**NADP-dependent deshydrogenase (CD630_00650), Clostridioides difficile**

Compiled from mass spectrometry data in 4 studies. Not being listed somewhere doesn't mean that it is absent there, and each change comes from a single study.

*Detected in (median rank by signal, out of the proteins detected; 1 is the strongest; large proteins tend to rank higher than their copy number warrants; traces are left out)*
cultured cells: no. 570 of 1600 (3 studies, 530 to 720)
cultured cells (Clostridioides difficile with Agathobacter rectalis): no. 620 of 1700 (1 study)

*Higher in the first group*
spores vs vegetative cells [spores of Clostridioides difficile 630 vs vegetative cells of Clostridioides difficile 630 grown in culture]: 18-fold (n=3)